== MORF4, Multiple organellar RNA editing factor 4, mitochondrial in Arabidopsis thaliana ==

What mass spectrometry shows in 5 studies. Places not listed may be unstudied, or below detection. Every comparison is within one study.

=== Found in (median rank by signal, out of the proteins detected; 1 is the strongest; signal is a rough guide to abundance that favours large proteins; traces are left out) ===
* leaf [no. 1900 of 3100 (1 study)]
* cell suspension culture [no. 3300 of 4800 (1 study)]
* whole plant [no. 7000 of 10000 (1 study)]

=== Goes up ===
* ciaf1-1 mutant vs wild type Col-0, in leaves of mature rosette of Arabidopsis thaliana: 1.5x (n=2)

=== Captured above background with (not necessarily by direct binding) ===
* mtIF3-HA pull-down vs wild-type control pull-down, in anti-HA pull-downs from mitochondria purified from Arabidopsis thaliana: 9.1x (n=2)